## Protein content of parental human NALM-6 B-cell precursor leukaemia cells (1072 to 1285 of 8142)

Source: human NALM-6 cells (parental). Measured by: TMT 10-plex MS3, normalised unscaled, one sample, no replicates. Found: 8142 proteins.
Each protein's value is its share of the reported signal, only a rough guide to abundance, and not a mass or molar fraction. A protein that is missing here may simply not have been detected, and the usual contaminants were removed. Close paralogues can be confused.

Nuclear factor NF-kappa-B p105 subunit (NFKB1)	0.024%
Plastin-1 (PLS1)	0.024%
Serine/threonine-protein kinase mTOR (MTOR)	0.024%
Breakpoint cluster region protein (BCR)	0.024%
Telomeric repeat-binding factor 2 (TERF2)	0.024%
Transmembrane emp24 domain-containing protein 10 (TMED10)	0.024%
ELKS/Rab6-interacting/CAST family member 1 (ERC1)	0.024%
RNA-binding protein 15 (RBM15)	0.024%
Nucleoporin NUP188 (NUP188)	0.024%
Histone-lysine N-methyltransferase NSD2 (NSD2)	0.024%
Fatty acid CoA ligase Acsl3 (ACSL3)	0.024%
Huntingtin-interacting protein 1-related protein (HIP1R)	0.024%
Histone-lysine N-methyltransferase 2D (KMT2D)	0.024%
Neuron navigator 1 (NAV1)	0.024%
Spectrin alpha chain, erythrocytic 1 (SPTA1)	0.024%
Histone-lysine N-methyltransferase 2A (KMT2A)	0.024%
HBS1-like protein (HBS1L)	0.024%
Tumor protein D52 (TPD52)	0.024%
Histone-binding protein RBBP7 (RBBP7)	0.024%
lymphoid restricted membrane protein (LRMP)	0.023%
Asparagine synthetase [glutamine-hydrolyzing] (ASNS)	0.023%
Leucyl-cystinyl aminopeptidase (LNPEP)	0.023%
Nucleobindin-2 (NUCB2)	0.023%
Double-strand-break repair protein rad21 homolog (RAD21)	0.023%
Small ribosomal subunit protein eS25 (RPS25)	0.023%
Nucleolar GTP-binding protein 2 (GNL2)	0.023%
Intersectin-2 (ITSN2)	0.023%
Paraspeckle component 1 (PSPC1)	0.023%
Myotrophin (MTPN)	0.023%
Alanine--tRNA ligase, mitochondrial (AARS2)	0.023%
Ribosome biogenesis regulatory protein homolog (RRS1)	0.023%
Ubiquitin thioesterase OTUB1 (OTUB1)	0.023%
Ras-related protein Rab-8A (RAB8A)	0.023%
NEDD8-conjugating enzyme Ubc12 (UBE2M)	0.023%
Macrophage migration inhibitory factor (MIF)	0.023%
Rab3 GTPase-activating protein non-catalytic subunit (RAB3GAP2)	0.023%
Ras-related protein Rab-14 (RAB14)	0.023%
Serine/threonine-protein kinase OSR1 (OXSR1)	0.023%
Vesicle-trafficking protein SEC22b (SEC22B)	0.023%
Protein mono-ADP-ribosyltransferase PARP14 (PARP14)	0.023%
55 kDa erythrocyte membrane protein (MPP1)	0.023%
Beta-adducin (ADD2)	0.023%
CREB-binding protein (CREBBP)	0.023%
RUN and FYVE domain-containing protein 1 (RUFY1)	0.023%
Glycogen [starch] synthase, muscle (GYS1)	0.023%
MKI67 FHA domain-interacting nucleolar phosphoprotein (NIFK)	0.023%
Programmed cell death protein 5 (PDCD5)	0.023%
Cleavage and polyadenylation specificity factor subunit 6 (CPSF6)	0.023%
HLA class II histocompatibility antigen gamma chain (CD74)	0.023%
ERO1-like protein alpha (ERO1A)	0.023%
RNA polymerase-associated protein CTR9 homolog (CTR9)	0.023%
WD repeat-containing protein 70 (WDR70)	0.023%
Exportin-4 (XPO4)	0.023%
Cullin-4B (CUL4B)	0.023%
Signal recognition particle 14 kDa protein (SRP14)	0.023%
Dynamin-binding protein (DNMBP)	0.023%
meningioma expressed antigen 5 (hyaluronidase) (MGEA5)	0.023%
Programmed cell death protein 4 (PDCD4)	0.023%
Mitochondrial import receptor subunit TOM40 homolog (TOMM40)	0.023%
Squalene synthase (FDFT1)	0.023%
Protein phosphatase methylesterase 1 (PPME1)	0.023%
Casein kinase II subunit alpha (CSNK2A1)	0.023%
Structural maintenance of chromosomes protein 6 (SMC6)	0.023%
Signal recognition particle receptor subunit alpha (SRPRA)	0.023%
Alpha-centractin (ACTR1A)	0.023%
Probable rRNA-processing protein EBP2 (EBNA1BP2)	0.023%
Protein transport protein Sec23B (SEC23B)	0.023%
Integrator complex subunit 1 (INTS1)	0.023%
Eukaryotic initiation factor 4A-II (EIF4A2)	0.023%
Calcium-binding protein 39 (CAB39)	0.022%
Anamorsin (CIAPIN1)	0.022%
Unconventional myosin-IXb (MYO9B)	0.022%
Mitotic spindle assembly checkpoint protein MAD1 (MAD1L1)	0.022%
UDP-glucose 6-dehydrogenase (UGDH)	0.022%
F-box-like/WD repeat-containing protein TBL1XR1 (TBL1XR1)	0.022%
Kinesin-like protein KIF13B (KIF13B)	0.022%
Probable ATP-dependent RNA helicase DDX41 (DDX41)	0.022%
Scaffold attachment factor B2 (SAFB2)	0.022%
Far upstream element-binding protein 3 (FUBP3)	0.022%
WW domain-binding protein 11 (WBP11)	0.022%
Non-selective voltage-gated ion channel VDAC3 (VDAC3)	0.022%
Importin-9 (IPO9)	0.022%
Thioredoxin (TXN)	0.022%
Cytochrome b-c1 complex subunit 1, mitochondrial (UQCRC1)	0.022%
COP9 signalosome complex subunit 2 (COPS2)	0.022%
Serine/threonine-protein kinase 26 (STK26)	0.022%
U4/U6 small nuclear ribonucleoprotein Prp4 (PRPF4)	0.022%
Transcription termination factor 2 (TTF2)	0.022%
Schlafen family member 11 (SLFN11)	0.022%
CDK5 regulatory subunit-associated protein 2 (CDK5RAP2)	0.022%
Acidic leucine-rich nuclear phosphoprotein 32 family member B (ANP32B)	0.022%
Clathrin interactor 1 (CLINT1)	0.022%
Probable helicase senataxin (SETX)	0.022%
Pericentrin (PCNT)	0.022%
Succinate-semialdehyde dehydrogenase, mitochondrial (ALDH5A1)	0.022%
Protein FAM114A2 (FAM114A2)	0.022%
WASH complex subunit 4 (WASHC4)	0.022%
5'-3' exoribonuclease 1 (XRN1)	0.022%
Serine/arginine-rich splicing factor 9 (SRSF9)	0.022%
Protein furry homolog-like (FRYL)	0.022%
Serine/threonine-protein kinase 4 (STK4)	0.022%
SUN domain-containing protein 2 (SUN2)	0.022%
Putative E3 ubiquitin-protein ligase UBR7 (UBR7)	0.022%
Transmembrane emp24 domain-containing protein 2 (TMED2)	0.022%
Histone deacetylase 2 (HDAC2)	0.022%
Cold-inducible RNA-binding protein (CIRBP)	0.022%
Chloride intracellular channel protein 4 (CLIC4)	0.022%
Bifunctional methylenetetrahydrofolate dehydrogenase/cyclohydrolase, mitochondrial (MTHFD2)	0.022%
Glucocorticoid receptor (NR3C1)	0.022%
Uridine 5'-monophosphate synthase (UMPS)	0.022%
U3 small nucleolar ribonucleoprotein protein MPP10 (MPHOSPH10)	0.022%
Endoplasmic reticulum-Golgi intermediate compartment protein 1 (ERGIC1)	0.022%
Mediator of RNA polymerase II transcription subunit 1 (MED1)	0.022%
Sorting nexin-1 (SNX1)	0.022%
Nucleolar protein 10 (NOL10)	0.022%
FAS-associated factor 1 (FAF1)	0.022%
Ribose-phosphate pyrophosphokinase 1 (PRPS1)	0.022%
Large ribosomal subunit protein eL28 (RPL28)	0.022%
Actin-histidine N-methyltransferase (SETD3)	0.022%
Adapter SH3BGRL (SH3BGRL)	0.022%
Mitotic checkpoint protein BUB3 (BUB3)	0.022%
S-formylglutathione hydrolase (ESD)	0.022%
NEDD8-activating enzyme E1 regulatory subunit (NAE1)	0.022%
Docking protein 3 (DOK3)	0.022%
EH domain-containing protein 4 (EHD4)	0.022%
Small glutamine-rich tetratricopeptide repeat-containing protein alpha (SGTA)	0.022%
Double-stranded RNA-binding protein Staufen homolog 1 (STAU1)	0.022%
KRR1 small subunit processome component homolog (KRR1)	0.022%
2'-5'-oligoadenylate synthase 2 (OAS2)	0.022%
Sorting and assembly machinery component 50 homolog (SAMM50)	0.022%
TBC1 domain family member 5 (TBC1D5)	0.022%
Fanconi anemia group D2 protein (FANCD2)	0.022%
Kanadaptin (SLC4A1AP)	0.022%
Gamma-glutamylcyclotransferase (GGCT)	0.022%
heterogeneous nuclear ribonucleoprotein A1 pseudogene 48 (HNRNPA1P48)	0.022%
Chromodomain-helicase-DNA-binding protein 8 (CHD8)	0.022%
ATP-binding cassette sub-family D member 3 (ABCD3)	0.022%
Sarcoplasmic/endoplasmic reticulum calcium ATPase 3 (ATP2A3)	0.022%
Coatomer subunit gamma-2 (COPG2)	0.022%
Nuclear protein localization protein 4 homolog (NPLOC4)	0.022%
Importin subunit alpha-7 (KPNA6)	0.022%
Pumilio homolog 2 (PUM2)	0.022%
Peptidylprolyl isomerase domain and WD repeat-containing protein 1 (PPWD1)	0.022%
Peroxidasin homolog (PXDN)	0.022%
General transcription factor IIF subunit 1 (GTF2F1)	0.022%
Hydroxymethylglutaryl-CoA synthase, cytoplasmic (HMGCS1)	0.022%
Vesicle-associated membrane protein-associated protein A (VAPA)	0.022%
AC138811.2	0.022%
CUGBP Elav-like family member 1 (CELF1)	0.022%
DnaJ homolog subfamily B member 11 (DNAJB11)	0.022%
Annexin A11 (ANXA11)	0.022%
Beta-catenin-like protein 1 (CTNNBL1)	0.022%
Pre-mRNA-splicing factor ATP-dependent RNA helicase PRP16 (DHX38)	0.022%
Large ribosomal subunit protein eL22 (RPL22)	0.022%
Zinc finger protein 608 (ZNF608)	0.022%
MYND-type zinc finger-containing chromatin reader ZMYND8 (ZMYND8)	0.021%
Structural maintenance of chromosomes protein 5 (SMC5)	0.021%
Probable bifunctional dTTP/UTP pyrophosphatase/methyltransferase protein (ASMTL)	0.021%
E3 ubiquitin-protein ligase ZNF598 (ZNF598)	0.021%
Crk-like protein (CRKL)	0.021%
Fascin (FSCN1)	0.021%
YTH domain-containing family protein 2 (YTHDF2)	0.021%
Histone-lysine N-methyltransferase SETD2 (SETD2)	0.021%
Ribosome biogenesis protein WDR12 (WDR12)	0.021%
Ribosome biogenesis protein BRX1 homolog (BRIX1)	0.021%
AMP deaminase 2 (AMPD2)	0.021%
Serine/arginine repetitive matrix protein 1 (SRRM1)	0.021%
Tropomyosin alpha-3 chain (TPM3)	0.021%
Carnitine O-palmitoyltransferase 1, liver isoform (CPT1A)	0.021%
Proteasome subunit beta type-4 (PSMB4)	0.021%
General transcription factor 3C polypeptide 3 (GTF3C3)	0.021%
LIM and SH3 domain protein 1 (LASP1)	0.021%
Helicase MOV-10 (MOV10)	0.021%
Reticulocalbin-1 (RCN1)	0.021%
Electron transfer flavoprotein subunit beta (ETFB)	0.021%
Pre-rRNA-processing protein TSR1 homolog (TSR1)	0.021%
Rho GTPase-activating protein 45 (ARHGAP45)	0.021%
Ubiquitin-like modifier-activating enzyme 5 (UBA5)	0.021%
UMP-CMP kinase (CMPK1)	0.021%
Serine/arginine-rich splicing factor 4 (SRSF4)	0.021%
Pyruvate carboxylase, mitochondrial (PC)	0.021%
CCR4-NOT transcription complex subunit 10 (CNOT10)	0.021%
Poly(A)-specific ribonuclease PARN (PARN)	0.021%
Cyclin-dependent kinase 12 (CDK12)	0.021%
RecQ-like DNA helicase BLM (BLM)	0.021%
Zinc fingers and homeoboxes protein 2 (ZHX2)	0.021%
Deoxynucleotidyltransferase terminal-interacting protein 2 (DNTTIP2)	0.021%
Single-stranded DNA-binding protein, mitochondrial (SSBP1)	0.021%
NudC domain-containing protein 1 (NUDCD1)	0.021%
RNA-binding protein EWS (EWSR1)	0.021%
Protein SEC13 homolog (SEC13)	0.021%
Large ribosomal subunit protein eL32 (RPL32)	0.021%
Eukaryotic translation initiation factor 4 gamma 3 (EIF4G3)	0.021%
COP9 signalosome complex subunit 4 (COPS4)	0.021%
Telomeric repeat-binding factor 2-interacting protein 1 (TERF2IP)	0.021%
Torsin-1A-interacting protein 1 (TOR1AIP1)	0.021%
Dynein light chain 1, cytoplasmic (DYNLL1)	0.021%
nascent polypeptide-associated complex alpha subunit (NACA)	0.021%
Nuclear pore complex protein Nup85 (NUP85)	0.021%
mRNA turnover protein 4 homolog (MRTO4)	0.021%
ADP-sugar pyrophosphatase (NUDT5)	0.021%
WASH complex subunit 5 (WASHC5)	0.021%
Chromodomain-helicase-DNA-binding protein 3 (CHD3)	0.021%
Gamma-tubulin complex component 3 (TUBGCP3)	0.021%
TBC1 domain family member 4 (TBC1D4)	0.021%
RNA-binding protein 4 (RBM4)	0.021%
RNA-binding protein 12B (RBM12B)	0.021%
DBIRD complex subunit ZNF326 (ZNF326)	0.021%
SURP and G-patch domain-containing protein 2 (SUGP2)	0.021%
Splicing factor 45 (RBM17)	0.021%
Glycerol-3-phosphate dehydrogenase, mitochondrial (GPD2)	0.021%
Condensin-2 complex subunit G2 (NCAPG2)	0.021%
H2A histone family member Z (H2AFZ)	0.021%
28 kDa heat- and acid-stable phosphoprotein (PDAP1)	0.021%